**Aminopeptidase C (Os06g0215400) in Oryza sativa [A0A0P0WUJ4]**

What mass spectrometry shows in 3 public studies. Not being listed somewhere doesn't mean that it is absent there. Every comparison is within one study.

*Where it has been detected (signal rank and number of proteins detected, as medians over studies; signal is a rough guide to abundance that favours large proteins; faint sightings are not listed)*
seed	rank 2800 of 6000 (1 study)
leaf	rank 3500 of 7500 (3 studies, 1600 to 3700)

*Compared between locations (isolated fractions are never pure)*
seed vs leaf, in Oryza sativa: 2.3x lower (n=3)